Danio rerio itga2.2 (Integrin, alpha 2 (CD49B, alpha 2 subunit of VLA-2 receptor), tandem duplicate 2)

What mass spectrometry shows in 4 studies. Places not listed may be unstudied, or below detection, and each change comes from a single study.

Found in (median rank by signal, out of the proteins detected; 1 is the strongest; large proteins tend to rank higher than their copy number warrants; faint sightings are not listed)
larval trunk	rank 1600 of 5700 (1 study)
ventricle	rank 2200 of 5000 (1 study)
atrium	rank 2300 of 5300 (1 study)
embryo	rank 3100 of 7700 (1 study)
sperm	rank 2600 of 4700 (1 study)